**Il1rap – Interleukin-1 receptor accessory protein in Rattus norvegicus [Q63621]**

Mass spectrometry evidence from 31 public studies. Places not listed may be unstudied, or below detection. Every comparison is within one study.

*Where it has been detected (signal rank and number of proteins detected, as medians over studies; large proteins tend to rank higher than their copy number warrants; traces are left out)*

blood plasma: no. 140 of 650 (2 studies, 130 to 150)
urine: no. 440 of 1900 (1 study)
cerebrospinal fluid: no. 290 of 730 (2 studies, 240 to 340)
bronchoalveolar lavage fluid: no. 320 of 470 (1 study)
oligodendrocyte precursor cells: no. 990 of 3400 (1 study)
spinal cord: no. 1500 of 5500 (4 studies, 900 to 1900)
trigeminal ganglion: no. 1500 of 4800 (1 study)
lateral septum: no. 1400 of 3800 (1 study)
NR8383 cells: no. 1800 of 6000 (1 study)
hippocampus: no. 2200 of 6800 (4 studies, 2000 to 5400)
PC12 cells: no. 1900 of 3900 (1 study)
heart left ventricle: no. 1800 of 3300 (1 study)
cerebellar white matter: no. 2500 of 4900 (1 study)
frontal cortex: no. 2900 of 5800 (2 studies, 2700 to 3100)
cardiomyocytes: no. 2300 of 3500 (2 studies, 1000 to 3700)
right atrium: no. 3200 of 5700 (1 study)
medial prefrontal cortex: no. 2900 of 4500 (1 study)
left atrium: no. 3300 of 5600 (1 study)
heart: no. 3600 of 6400 (3 studies, 1500 to 3800)
left ventricle: no. 3400 of 5400 (1 study)
right ventricle: no. 3400 of 5300 (1 study)
neurointermediate lobe of pituitary: no. 4400 of 7800 (1 study)
bone marrow mesenchymal stromal cells: no. 4700 of 7300 (1 study)

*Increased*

4 h after 13.5 min ischemia-reperfusion vs early time point, without preconditioning, in left ventricular myocardium of adult male Sprague-Dawley rats: 1.8x (n=8)
NHE6 knockout vs wild type, in hippocampus of young (1.5-month-old) male rats: 1.4x (n=7)
3 h after oleic acid vs before treatment, in lung tissue of rats: 2.6x (n=3)
6 h after oleic acid vs before treatment, in lung tissue of rats: 2.3x (n=3)
cryoapplication spinal cord injury site vs intact (15 h), in spinal cord of adult Sprague-Dawley rats: 2.2x (n=2)